Effect of interferon alpha on proteins co-immunoprecipitating with endogenous ADAR1 in human A549 cells

Endogenous ADAR1 was immunoprecipitated from A549 lung adenocarcinoma cells, either untreated or treated with interferon alpha 2, without RNase digestion of the lysate. Interferon induces the cytoplasmic p150 isoform of ADAR1 and many antiviral proteins, so both the bait and the pool of potential partners change with treatment.

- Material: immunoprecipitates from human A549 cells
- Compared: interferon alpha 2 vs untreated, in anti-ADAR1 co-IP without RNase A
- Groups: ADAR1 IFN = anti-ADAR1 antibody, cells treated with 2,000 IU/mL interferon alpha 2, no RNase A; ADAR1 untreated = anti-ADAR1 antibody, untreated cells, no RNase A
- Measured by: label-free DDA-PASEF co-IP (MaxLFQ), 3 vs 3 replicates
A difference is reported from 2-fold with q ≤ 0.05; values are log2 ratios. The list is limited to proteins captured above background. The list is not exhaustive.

Of 511 proteins tested, 2 were higher and none lower in “ADAR1 IFN” than in “ADAR1 untreated”.

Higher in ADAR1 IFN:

| gene | protein | log2 ratio |
| --- | --- | --- |
| OAS3 | 2'-5'-oligoadenylate synthase 3 | +1.8 |
| TRIM25 | E3 ubiquitin/ISG15 ligase TRIM25 | +1.0 |

Two proteins pass the test as higher, and both are interferon-stimulated antiviral factors: the dsRNA sensor OAS3 and the E3 ubiquitin/ISG15 ligase TRIM25. Greater co-recovery may largely reflect their induction by interferon rather than a change in binding affinity. Because the lysate was not RNase-treated, the association could be bridged by double-stranded RNA.